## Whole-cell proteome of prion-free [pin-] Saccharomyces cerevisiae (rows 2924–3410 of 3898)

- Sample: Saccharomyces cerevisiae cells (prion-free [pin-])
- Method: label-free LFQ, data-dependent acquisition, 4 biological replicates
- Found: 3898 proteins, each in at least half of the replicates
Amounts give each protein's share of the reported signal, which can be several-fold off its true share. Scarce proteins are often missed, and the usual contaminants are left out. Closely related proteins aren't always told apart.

Gene	Name	Abundance (ppm)
GYP6	GTPase-activating protein GYP6	10
YAP3	AP-1-like transcription factor YAP3	10
ARA2	D-arabinose 1-dehydrogenase	10
KEX2	Kexin	10
GCR2	Glycolytic genes transcriptional activator GCR2	10
STE5	Protein STE5	10
COX20	Cytochrome c oxidase assembly protein COX20, mitochondrial	10
CAF4	CCR4-associated factor 4	10
SYF2	Pre-mRNA-splicing factor SYF2	10
SCC2	Sister chromatid cohesion protein 2	10
MDV1	Mitochondrial division protein 1	10
DAM1	DASH complex subunit DAM1	10
RMD8	Sporulation protein RMD8	10
SRN2	Protein SRN2	10
YBL028C	UPF0642 protein YBL028C	10
GCN5	Histone acetyltransferase GCN5	10
SIT1	Siderophore iron transporter 1	10
FYV4	Small ribosomal subunit protein mS41	10
NAS2	Probable 26S proteasome regulatory subunit p27	10
FLC3	Putative flavin carrier protein 3	9.9
UBR2	E3 ubiquitin-protein ligase UBR2	9.9
BAP3	Valine amino-acid permease	9.9
YAE1	Protein YAE1	9.9
BUD16	Putative pyridoxal kinase BUD16	9.9
GPI8	GPI-anchor transamidase	9.9
MSB1	Morphogenesis-related protein MSB1	9.9
KSS1	Mitogen-activated protein kinase KSS1	9.9
VID30	GID complex subunit 1	9.9
IRA1	Inhibitory regulator protein IRA1	9.9
YCS4	Condensin complex subunit 1	9.8
MRPL49	Large ribosomal subunit protein bL21m	9.8
DYN1	Dynein heavy chain, cytoplasmic	9.8
TIM21	Mitochondrial import inner membrane translocase subunit TIM21	9.8
ADR1	Regulatory protein ADR1	9.7
VNX1	Low affinity vacuolar monovalent cation/H(+) antiporter	9.7
PAD1	Flavin prenyltransferase PAD1, mitochondrial	9.7
KRE28	Outer kinetochore KNL1 complex subunit KRE28	9.7
RGA2	Rho-type GTPase-activating protein 2	9.6
SDH8	Succinate dehydrogenase assembly factor 4, mitochondrial	9.6
YKL063C	Uncharacterized protein YKL063C	9.6
YLR460C/YCR102C	Uncharacterized protein YLR460C	9.6
VAR1	Small ribosomal subunit protein uS3m	9.6
GTR1	GTP-binding protein GTR1	9.6
LTE1	Guanine nucleotide exchange factor LTE1	9.6
ALG6	Dolichyl pyrophosphate Man9GlcNAc2 alpha-1,3-glucosyltransferase	9.5
CPR2	Peptidyl-prolyl cis-trans isomerase B	9.5
STP3	Zinc finger protein STP3	9.5
MRPL9	Large ribosomal subunit protein uL3m	9.5
TFB4	General transcription and DNA repair factor IIH subunit TFB4	9.5
BET2	Geranylgeranyl transferase type-2 subunit beta	9.5
RAX1	Bud site selection protein RAX1	9.5
AGX1	Alanine--glyoxylate aminotransferase 1	9.5
COS1/COS4/COS3/…	Protein COS1	9.5
ADA2	SAGA complex subunit ADA2	9.5
TAP42	Type 2A phosphatase-associated protein 42	9.4
YPS1	Aspartic proteinase 3	9.4
SAM37	Sorting assembly machinery 37 kDa subunit	9.4
PSR1	Phosphatase PSR1	9.4
JJJ3	Diphthamide biosynthesis protein 4	9.4
GAT1	Transcriptional regulatory protein GAT1	9.4
URH1	Uridine nucleosidase	9.4
OAF1	Oleate-activated transcription factor 1	9.4
OXA1	Mitochondrial inner membrane protein OXA1	9.4
YML119W	Uncharacterized protein YML119W	9.3
FYV7	rRNA-processing protein FYV7	9.3
LAM1	Membrane-anchored lipid-binding protein LAM1	9.3
EAF7	Chromatin modification-related protein EAF7	9.3
BDP1	Transcription factor TFIIIB component B''	9.3
TFB5	General transcription and DNA repair factor IIH subunit TFB5	9.3
CWC27	Peptidyl-prolyl isomerase CWC27	9.3
MZM1	Mitochondrial zinc maintenance protein 1, mitochondrial	9.2
LAS21	GPI ethanolamine phosphate transferase 2	9.2
DMA2	E3 ubiquitin-protein ligase DMA2	9.2
NHX1	Endosomal/prevacuolar sodium/hydrogen exchanger	9.2
POA1	ADP-ribose 1''-phosphate phosphatase	9.2
MMP1	S-methylmethionine permease 1	9.2
ART5	Arrestin-related trafficking adapter 5	9.2
TOD6	Transcriptional regulatory protein TOD6	9.2
FAU1	5-formyltetrahydrofolate cyclo-ligase	9.1
LST8	Target of rapamycin complex subunit LST8	9.1
SMB1	Small nuclear ribonucleoprotein-associated protein B	9.1
ASK1	DASH complex subunit ASK1	9.1
VPS41	Vacuolar protein sorting-associated protein 41	9
VPS15	Serine/threonine-protein kinase VPS15	9
YBR241C	Probable metabolite transport protein YBR241C	9
MAG2	E3 ubiquitin-protein ligase MAG2	9
SLU7	Pre-mRNA-splicing factor SLU7	9
PNG1	Peptide-N(4)-(N-acetyl-beta-glucosaminyl)asparagine amidase	8.9
YGL108C	Uncharacterized protein YGL108C	8.9
GTT2	Glutathione S-transferase 2	8.9
POP8	Ribonucleases P/MRP protein subunit POP8	8.9
ORC4	Origin recognition complex subunit 4	8.9
MRPL33	Large ribosomal subunit protein uL30m	8.9
MRPL27	Large ribosomal subunit protein mL41	8.9
VPS16	Vacuolar protein sorting-associated protein 16	8.9
RRG9	Required for respiratory growth protein 9, mitochondrial	8.9
PUS9	tRNA pseudouridine(32) synthase, mitochondrial	8.8
MRPS16	Small ribosomal subunit protein bS16m	8.8
RAV1	Regulator of V-ATPase in vacuolar membrane protein 1	8.8
MET16	Phosphoadenosine phosphosulfate reductase	8.8
DAT1	Oligo(A)/oligo(T)-binding protein	8.8
HAL9	Halotolerance protein 9	8.8
CYC7	Cytochrome c isoform 2	8.8
YTA6	Probable 26S proteasome subunit YTA6	8.8
MED4	Mediator of RNA polymerase II transcription subunit 4	8.8
SWC4	SWR1-complex protein 4	8.8
YKL075C	Uncharacterized protein YKL075C	8.7
MCD1	Sister chromatid cohesion protein 1	8.7
ULP1	Ubiquitin-like-specific protease 1	8.7
YOL107W	Transmembrane protein 115 homolog	8.7
AIM10	Probable proline--tRNA ligase, mitochondrial	8.7
ORC5	Origin recognition complex subunit 5	8.6
YEH1	Sterol esterase 1	8.6
TY1B-NL2	Transposon Ty1-NL2 Gag-Pol polyprotein	8.6
PDE1	3',5'-cyclic-nucleotide phosphodiesterase 1	8.6
BI3/COB/BI2/…	Cytochrome b mRNA maturase bI3	8.6
CWC2	Pre-mRNA-splicing factor CWC2	8.6
ENV10	SRP-independent targeting protein 2	8.6
QRI7	tRNA N6-adenosine threonylcarbamoyltransferase, mitochondrial	8.6
ALG14	UDP-N-acetylglucosamine transferase subunit ALG14	8.6
RRP36	rRNA biogenesis protein RRP36	8.6
DCR2	Phosphatase DCR2	8.6
IOC4	ISWI one complex protein 4	8.5
BMT5	25S rRNA (uridine(2634)-N(3))-methyltransferase	8.5
PRP28	Pre-mRNA-splicing ATP-dependent RNA helicase PRP28	8.5
ITR1	Myo-inositol transporter 1	8.5
IBA57	Iron-sulfur cluster assembly factor IBA57, mitochondrial	8.5
IRC5	Uncharacterized ATP-dependent helicase IRC5	8.5
GID8	GID complex subunit 8	8.5
COX11	Cytochrome c oxidase assembly protein COX11, mitochondrial	8.5
PEF1	Peflin	8.5
RHO4	GTP-binding protein RHO4	8.5
MMM1	Maintenance of mitochondrial morphology protein 1	8.5
MIG1	Regulatory protein MIG1	8.4
HXT4	Low-affinity glucose transporter HXT4	8.4
HEM25	Mitochondrial glycine transporter	8.4
SHO1	High osmolarity signaling protein SHO1	8.4
PRP22	Pre-mRNA-splicing factor ATP-dependent RNA helicase PRP22	8.4
YKL091C	CRAL-TRIO domain-containing protein YKL091C	8.4
TAF8	Transcription initiation factor TFIID subunit 8	8.4
TFB6	General transcription and DNA repair factor IIH subunit TFB6	8.4
STU1	Protein STU1	8.4
FPK1	Flippase kinase 1	8.4
JJJ1	J protein JJJ1	8.4
CYK3	Cytokinesis protein 3	8.4
TDA1	Serine/threonine-protein kinase TDA1	8.3
ECM19	Protein ECM19	8.3
SNU71	U1 small nuclear ribonucleoprotein component SNU71	8.3
ATG18	Autophagy-related protein 18	8.3
CUL3	Cullin-3	8.3
SLY41	Uncharacterized transporter SLY41	8.3
UFE1	Syntaxin UFE1	8.2
SWD1	COMPASS component SWD1	8.2
PMT3	Dolichyl-phosphate-mannose--protein mannosyltransferase 3	8.2
CHS2	Chitin synthase 2	8.2
FMP48	Probable serine/threonine-protein kinase FMP48	8.1
PKH1	Serine/threonine-protein kinase PKH1	8.1
SNA3	Protein SNA3	8.1
SCW11	Probable family 17 glucosidase SCW11	8.1
ENT4	Epsin-4	8.1
ALG8	Dolichyl pyrophosphate Glc1Man9GlcNAc2 alpha-1,3-glucosyltransferase	8.1
MTF2	Mitochondrial translation factor 2	8
DCD1	Deoxycytidylate deaminase	8
FSH2	Family of serine hydrolases 2	8
POP6	Ribonucleases P/MRP protein subunit POP6	8
OCA6	Putative tyrosine-protein phosphatase OCA6	8
RNH201	Ribonuclease H2 subunit A	8
DEP1	Transcriptional regulatory protein DEP1	8
OCT1	Mitochondrial intermediate peptidase	8
STE11	Serine/threonine-protein kinase STE11	8
AFG1	Protein AFG1	8
ARG2	Amino-acid acetyltransferase, mitochondrial	7.9
FYV8	Protein FYV8	7.9
VIR1	Protein virilizer	7.9
PRP31	Pre-mRNA-processing factor 31	7.9
TFC3	Transcription factor tau 138 kDa subunit	7.9
CGR1	rRNA-processing protein CGR1	7.9
OCA2	Tyrosine-protein phosphatase-like protein OCA2	7.9
HNT2	Bis(5'-adenosyl)-triphosphatase	7.9
HUA1	Proline-rich protein HUA1	7.9
YDR444W	Putative lipase YDR444W	7.9
BYE1	Transcription factor BYE1	7.8
MBA1	Inner membrane mitoribosome receptor MBA1, mitochondrial	7.8
SRB5	Mediator of RNA polymerase II transcription subunit 18	7.8
CWC15	Pre-mRNA-splicing factor CWC15	7.8
ATP25	ATPase synthesis protein 25, mitochondrial	7.8
KSP1	Serine/threonine-protein kinase KSP1	7.8
YJL049W	Uncharacterized protein YJL049W	7.8
MSL1	U2 small nuclear ribonucleoprotein B''	7.8
MUK1	Protein MUK1	7.7
FMP25	Protein FMP25, mitochondrial	7.7
AIM23	Altered inheritance of mitochondria protein 23, mitochondrial	7.7
AIM39	Altered inheritance of mitochondria protein 39, mitochondrial	7.7
TFC1	Transcription factor tau 95 kDa subunit	7.7
TEX1	Protein TEX1	7.7
CYT2	Holocytochrome-c1 synthase	7.7
MBP1	Transcription factor MBP1	7.7
MRPL50	Large ribosomal subunit protein bL9m	7.7
DAD3	DASH complex subunit DAD3	7.7
VAM3	Syntaxin VAM3	7.6
TRR2	Thioredoxin reductase 2, mitochondrial	7.6
TY1B-MR2	Transposon Ty1-MR2 Gag-Pol polyprotein	7.6
SWP82	SWI/SNF global transcription activator complex subunit SWP82	7.6
KIN28	Serine/threonine-protein kinase KIN28	7.6
MLH1	DNA mismatch repair protein MLH1	7.6
PEX3	Peroxisomal biogenesis factor 3	7.6
YDR262W	FAS1 domain-containing protein YDR262W	7.6
DPB3	DNA polymerase epsilon subunit C	7.6
RGP1	Guanine nucleotide exchange factor subunit RGP1	7.6
PEP12	Syntaxin PEP12	7.6
FAB1	1-phosphatidylinositol 3-phosphate 5-kinase FAB1	7.5
ZRG17	Protein ZRG17	7.5
ERV1	Mitochondrial FAD-linked sulfhydryl oxidase ERV1	7.5
PRP46	Pre-mRNA-splicing factor PRP46	7.5
NSE1	Non-structural maintenance of chromosomes element 1	7.5
SGF29	SAGA complex subunit SGF29	7.5
FMP46	Putative redox protein FMP46, mitochondrial	7.5
SNF6	Transcription regulatory protein SNF6	7.5
PEX13	Peroxisomal membrane protein PEX13	7.5
SNF11	Transcription regulatory protein SNF11	7.5
TMN3	Transmembrane 9 superfamily member 3	7.5
ERD2	ER lumen protein-retaining receptor	7.5
COQ10	Coenzyme Q-binding protein COQ10, mitochondrial	7.4
DLS1	Protein DLS1	7.4
COQ9	Ubiquinone biosynthesis protein COQ9, mitochondrial	7.4
MRPL51	Large ribosomal subunit protein mL43	7.4
YCH1	CDC25-like phosphatase YCH1	7.4
OMS1	Methyltransferase OMS1, mitochondrial	7.4
NPR2	Nitrogen permease regulator 2	7.4
SOG2	Leucine-rich repeat-containing protein SOG2	7.4
STE6	Alpha-factor-transporting ATPase	7.3
ZRT3	Zinc-regulated transporter 3	7.3
YBL086C	Uncharacterized protein YBL086C	7.3
GRS2	Glycine--tRNA ligase 2	7.3
SRS2	ATP-dependent DNA helicase SRS2	7.3
MSY1	Tyrosine--tRNA ligase, mitochondrial	7.3
YPS7	Aspartic proteinase yapsin-7	7.3
NCS6	Cytoplasmic tRNA 2-thiolation protein 1	7.3
LCB3	Dihydrosphingosine 1-phosphate phosphatase LCB3	7.3
CRZ1	Transcriptional regulator CRZ1	7.3
SEA4	SEH-associated protein 4	7.3
SNZ2/SNZ3	Probable pyridoxal 5'-phosphate synthase subunit SNZ2	7.3
CUE4	CUE domain-containing protein CUE4	7.3
CMR1	DNA damage-binding protein CMR1	7.2
DPB2	DNA polymerase epsilon subunit B	7.2
MSE1	Glutamate--tRNA ligase, mitochondrial	7.2
PHO2	Regulatory protein PHO2	7.2
NUT2	Mediator of RNA polymerase II transcription subunit 10	7.2
BUD9	Bud site selection protein 9	7.2
NUP42	Nucleoporin NUP42	7.2
MIX14	Mitochondrial intermembrane space cysteine motif-containing protein MIX14	7.2
BRF1	Transcription factor IIIB 70 kDa subunit	7.1
KIP3	Kinesin-like protein KIP3	7.1
NGL1	RNA exonuclease NGL1	7
RKM2	Ribosomal lysine N-methyltransferase 2	7
VPS36	Vacuolar protein-sorting-associated protein 36	7
AGP1	General amino acid permease AGP1	7
UFO1	Ubiquitin ligase complex F-box protein UFO1	7
RNY1	Ribonuclease T2-like	7
SYC1	Protein SYC1	7
IES3	Ino eighty subunit 3	6.9
TMN2	Transmembrane 9 superfamily member 2	6.9
YJU2	Splicing factor YJU2	6.9
ASI3	Probable ERAD-associated E3 ubiquitin-protein ligase ASI1	6.9
VPS52	Vacuolar protein sorting-associated protein 52	6.9
STE18	Guanine nucleotide-binding protein subunit gamma	6.9
YJL133C-A	Uncharacterized protein YJL133C-A	6.9
DSS4	Protein DSS4	6.9
PRK1	Actin-regulating kinase PRK1	6.9
ULA1	NEDD8-activating enzyme E1 regulatory subunit	6.8
PMT7	Probable dolichyl-phosphate-mannose--protein mannosyltransferase 7	6.8
TDA9	Probable transcription factor TDA9	6.8
MRP17	Small ribosomal subunit protein bS6m	6.8
DCK1	DOCK-like protein 1	6.8
UGO1	Mitochondrial fusion and transport protein UGO1	6.8
CAT5	5-demethoxyubiquinone hydroxylase, mitochondrial	6.8
RPP1B	Large ribosomal subunit protein P1B	6.8
YIL161W	Uncharacterized protein YIL161W	6.8
PRP4	U4/U6 small nuclear ribonucleoprotein PRP4	6.8
PGD1	Mediator of RNA polymerase II transcription subunit 3	6.8
NDC80	Kinetochore protein NDC80	6.8
MSB3	GTPase-activating protein GYP3	6.8
FMP30	N-acyl-phosphatidylethanolamine-hydrolyzing phospholipase D, mitochondrial	6.7
TEL2	Telomere length regulation protein TEL2	6.7
BRE2	COMPASS component BRE2	6.7
STB1	Protein STB1	6.7
IRE1	Serine/threonine-protein kinase/endoribonuclease IRE1	6.7
FMS1	Polyamine oxidase FMS1	6.7
SPC24	Kinetochore protein SPC24	6.7
SPC34	DASH complex subunit SPC34	6.7
YMR102C	WD repeat-containing protein YMR102C	6.7
MAK31	N-alpha-acetyltransferase 38, NatC auxiliary subunit	6.7
RCN1	Calcipressin-like protein	6.7
MSB4	GTPase-activating protein MSB4	6.6
SKG6	Protein SKG6	6.6
MPP6	M-phase phosphoprotein 6 homolog	6.6
MRP20	Large ribosomal subunit protein uL23m	6.6
FUN26	Nucleoside transporter FUN26	6.6
TAF3	Transcription initiation factor TFIID subunit 3	6.5
KIN4	Serine/threonine-protein kinase KIN4	6.5
NVJ1	Nucleus-vacuole junction protein 1	6.5
TVP38	Golgi apparatus membrane protein TVP38	6.5
SOK1	Protein SOK1	6.5
TAZ1	Tafazzin	6.5
STE50	Protein STE50	6.5
MKS1	Negative regulator of RAS-cAMP pathway	6.5
GIS1	Transcriptional activator/repressor GIS1	6.5
GIP4	GLC7-interacting protein 4	6.5
SYF1	Pre-mRNA-splicing factor SYF1	6.4
PUS6	tRNA pseudouridine(31) synthase	6.4
EPL1	Enhancer of polycomb-like protein 1	6.4
VHC1	Vacuolar cation-chloride cotransporter 1	6.4
RAD2	DNA repair protein RAD2	6.4
DIB1	Spliceosomal protein DIB1	6.4
TMC1	AN1-type zinc finger protein TMC1	6.4
IES2	Ino eighty subunit 2	6.4
TOF1	Topoisomerase 1-associated factor 1	6.4
MCP2	ABC1 family protein MCP2	6.3
DNF3	Probable phospholipid-transporting ATPase DNF3	6.3
CTO1	Cold tolerance protein 1	6.3
CTF18	Chromosome transmission fidelity protein 18	6.3
YCK3	Casein kinase I homolog 3	6.3
SLD5	DNA replication complex GINS protein SLD5	6.3
YHR122W	MIP18 family protein YHR122W	6.3
EDC1	Enhancer of mRNA-decapping protein 1	6.3
ISM1	Isoleucine--tRNA ligase, mitochondrial	6.3
PET100	Protein PET100, mitochondrial	6.3
ATG13	Autophagy-related protein 13	6.2
YMR087W	Probable ADP-ribose 1''-phosphate phosphatase YML087W	6.2
CPD1	2',3'-cyclic-nucleotide 3'-phosphodiesterase	6.2
TRM13	tRNA:m(4)X modification enzyme TRM13	6.2
SNX41	Sorting nexin-41	6.2
ATG22	Autophagy-related protein 22	6.2
RSA1	Ribosome assembly 1 protein	6.2
AQR1	Probable transporter AQR1	6.1
RNH203	Ribonuclease H2 subunit C	6.1
HST2	NAD-dependent protein deacetylase HST2	6.1
MIT1	Transcriptional regulator MIT1	6.1
EKI1	Ethanolamine kinase	6.1
MTW1	Kinetochore-associated protein MTW1	6.1
TTI2	TEL2-interacting protein 2	6.1
RAD33	DNA repair protein RAD33	6.1
LRG1	Rho-GTPase-activating protein LRG1	6.1
MST1	Threonine--tRNA ligase, mitochondrial	6.1
DAL81	Transcriptional activator protein DAL81	6.1
VHR1	Transcription factor VHR1	6.1
DSS1	Exoribonuclease II, mitochondrial	6
INP52	Polyphosphatidylinositol phosphatase INP52	6
FMP10	Uncharacterized mitochondrial membrane protein FMP10	6
FAR11	Factor arrest protein 11	6
OXR1	Oxidation resistance protein 1	6
ARO10	Transaminated amino acid decarboxylase	6
ATG26	Sterol 3-beta-glucosyltransferase	6
TRE1	Uncharacterized protein TRE1	6
SKO1	CRE-binding bZIP protein SKO1	6
ECM2	Pre-mRNA-splicing factor SLT11	6
BUR2	Protein BUR2	6
MED6	Mediator of RNA polymerase II transcription subunit 6	6
GIS4	Protein GIS4	6
IES4	Ino eighty subunit 4	6
ZRT2	Zinc-regulated transporter 2	6
RKM5	Ribosomal lysine N-methyltransferase 5	5.9
AVT3	Vacuolar amino acid transporter 3	5.9
MOT3	Transcriptional activator/repressor MOT3	5.9
SPC25	Kinetochore protein SPC25	5.9
CUS1	Cold sensitive U2 snRNA suppressor 1	5.9
BUD7	Bud site selection protein 7	5.9
SWI4	Regulatory protein SWI4	5.9
SCS3	Acyl-coenzyme A diphosphatase SCS3	5.9
TSC3	Serine palmitoyltransferase-regulating protein TSC3	5.9
YGL185C	Putative 2-hydroxyacid dehydrogenase YGL185C	5.8
FPS1	Glycerol uptake/efflux facilitator protein	5.8
THG1	tRNA(His) guanylyltransferase	5.8
RPM2	Ribonuclease P protein component, mitochondrial	5.8
MRPL28	Large ribosomal subunit protein mL40	5.8
MRS1	Mitochondrial RNA-splicing protein MRS1	5.8
PRP42	U1 small nuclear ribonucleoprotein component PRP42	5.8
CAN1	Arginine permease CAN1	5.8
DOT6	Transcriptional regulatory protein DOT6	5.8
GWT1	GPI-anchored wall transfer protein 1	5.7
SET3	SET domain-containing protein 3	5.7
OCA4	Protein OCA4	5.7
CDC8	Thymidylate kinase	5.7
XKS1	Xylulose kinase	5.7
SLO1	SCOCO-like protein 1	5.7
HAA1	Transcriptional activator HAA1	5.7
ERV15	ER-derived vesicles protein ERV15	5.7
SPC97	Spindle pole body component SPC97	5.7
GND2	6-phosphogluconate dehydrogenase, decarboxylating 2	5.7
ROD1	Protein ROD1	5.7
LAM5	Membrane-anchored lipid-binding protein LAM5	5.7
KIC1	Serine/threonine-protein kinase KIC1	5.7
TRE2	Putative zinc metalloprotease TRE2	5.7
BRN1	Condensin complex subunit 2	5.7
POL32	DNA polymerase delta subunit 3	5.7
TRM12	tRNA wybutosine-synthesizing protein 2	5.7
GFD1	mRNA transport factor GFD1	5.6
BCS1	Mitochondrial chaperone BCS1	5.6
YOR289W	Uncharacterized protein YOR289W	5.6
ESA1	Histone acetyltransferase ESA1	5.6
MNT2	Alpha-1,3-mannosyltransferase MNT2	5.6
TNA1	High-affinity nicotinic acid transporter	5.6
TIM18	Mitochondrial import inner membrane translocase subunit TIM18	5.6
FYV6	Protein FYV6	5.5
FET4	Low-affinity Fe(2+) transport protein	5.5
NNF2	Protein NNF2	5.5
HOS4	Protein HOS4	5.5
OPY2	Protein OPY2	5.5
SDS3	Transcriptional regulatory protein SDS3	5.5
RAD5	DNA repair protein RAD5	5.5
MAG1	DNA-3-methyladenine glycosylase	5.5
LAM4	Membrane-anchored lipid-binding protein LAM4	5.5
RAD53	Serine/threonine-protein kinase RAD53	5.5
IFH1	Protein IFH1	5.5
THP3	Protein THP3	5.4
UNG1	Uracil-DNA glycosylase	5.4
YEH2	Sterol esterase 2	5.4
LAS1	Protein LAS1	5.4
MSP1	Outer mitochondrial transmembrane helix translocase	5.4
CSF1	Protein CSF1	5.4
HSV2	SVP1-like protein 2	5.4
DUG3	Probable glutamine amidotransferase DUG3	5.4
ZIM17	Mitochondrial protein import protein ZIM17	5.4
FHL1	Pre-rRNA-processing protein FHL1	5.4
FAD1	Flavin adenine dinucleotide synthase	5.4
EAF1	Chromatin modification-related protein EAF1	5.3
KAR3	Kinesin-like protein KAR3	5.3
MSK1	Lysine--tRNA ligase, mitochondrial	5.3
BTS1	Geranylgeranyl pyrophosphate synthase BTS1	5.3
HAP1	Heme-responsive zinc finger transcription factor HAP1	5.3
SPC98	Spindle pole body component SPC98	5.3
PIN2	[PSI+] induction protein 2	5.3
USE1	Protein transport protein USE1	5.3
SRB6	Mediator of RNA polymerase II transcription subunit 22	5.3
ATG19	Autophagy-related protein 19	5.3
PET54	Protein PET54	5.3
ESC8	Protein ESC8	5.2
SFP1	Transcription factor SFP1	5.2
FRK1	Fatty acyl-CoA synthetase and RNA processing-associated kinase 1	5.2
EFM3	Protein-lysine N-methyltransferase EFM3	5.2
SKP2	F-box protein SKP2	5.2
APJ1	J domain-containing protein APJ1	5.2
MPS3	Spindle pole body assembly component MPS3	5.2
MST28/MST27	Multicopy suppressor of SEC21 protein 28	5.2
YJR124C	Uncharacterized membrane protein YJR124C	5.2
TRS65	Trafficking protein particle complex II-specific subunit 65	5.2
CAD1	AP-1-like transcription factor YAP2	5.2
ALF1	Tubulin-specific chaperone B	5.2
SLS1	Sigma-like sequence protein 1, mitochondrial	5.2
HIR3	Histone transcription regulator 3	5.1
HYM1	Protein HYM1	5.1
NTC20	Pre-mRNA-splicing factor NTC20	5.1
HMX1	Heme-binding protein HMX1	5.1
SEC20	Protein transport protein SEC20	5.1
YDR415C	Probable aminopeptidase YDR415C	5.1
YSF3	RDS3 complex subunit 10	5.1
RCR1	Protein RCR1	5.1
SRF1	Regulator of phospholipase D SRF1	5
RGD3	Rho-GTPase-activating protein RGD3	5
CEF1	Pre-mRNA-splicing factor CEF1	5
MDM10	Mitochondrial distribution and morphology protein 10	5
TDA11	Topoisomerase I damage affected protein 11	5
ECM30	Protein ECM30	5
GPM2	Phosphoglycerate mutase 2	5
RXT3	Transcriptional regulatory protein RXT3	5
MTC5	Maintenance of telomere capping protein 5	5
SLN1	Osmosensing histidine protein kinase SLN1	4.9
BSD2	Metal homeostatis protein BSD2	4.9
PRP40	Pre-mRNA-processing protein PRP40	4.9
MPT5	Suppressor protein MPT5	4.9
ERV2	FAD-linked sulfhydryl oxidase ERV2	4.9
HCS1	DNA polymerase alpha-associated DNA helicase A	4.9
PSF3	DNA replication complex GINS protein PSF3	4.9
SPP2	Pre-mRNA-splicing factor SPP2	4.9
CMC2	COX assembly mitochondrial protein 2	4.9
MET4	Transcriptional activator of sulfur metabolism MET4	4.9
ATR1/YMR279C	Aminotriazole resistance protein	4.8
RDS3	Pre-mRNA-splicing factor RDS3	4.8
PPH3	Serine/threonine-protein phosphatase 4 catalytic subunit	4.8
STB5	Protein STB5	4.8
CMC1	COX assembly mitochondrial protein	4.8
PEX4	Ubiquitin-conjugating enzyme E2-21 kDa	4.8
MGA2	Protein MGA2	4.8
POP7	Ribonucleases P/MRP protein subunit POP7	4.7
PRP16	Pre-mRNA-splicing factor ATP-dependent RNA helicase PRP16	4.7
CHK1	Serine/threonine-protein kinase CHK1	4.7
QDR2	Quinidine resistance protein 2	4.7